## Pseudomonas putida yeaG – Protein kinase

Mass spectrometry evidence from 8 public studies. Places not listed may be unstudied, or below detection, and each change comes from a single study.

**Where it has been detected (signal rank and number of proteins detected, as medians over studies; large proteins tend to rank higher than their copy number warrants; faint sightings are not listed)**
* cultured cells: rank 39 of 2100 (8 studies, middle half 29 to 93)

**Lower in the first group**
* Pseudomonas putida KT2440 strain HGL0496 cultured in M9 glucose medium | isoprenol vs no isoprenol | 2-fold (n=3)
* Pseudomonas putida KT2440 strain HGL0500 cultured in M9 glucose medium | isoprenol vs no isoprenol | 2.1-fold (n=3)
* Pseudomonas putida KT2440 strain HGL0638 cultured in M9 glucose medium | isoprenol vs no isoprenol | 2.1-fold (n=3)
* Pseudomonas putida KT2440 strain HGL0640 cultured in M9 glucose medium | isoprenol vs no isoprenol | 2.9-fold (n=3)
* Pseudomonas putida KT2440 CRISPRi strains engineered for isoprenol production | CRISPRi PP_0751+PP_1317 vs control strain | 1.5-fold (n=3)
* Pseudomonas putida KT2440 CRISPRi strains engineered for isoprenol production | CRISPRi PP_0751+PP_2136 vs control strain | 1.8-fold (n=3)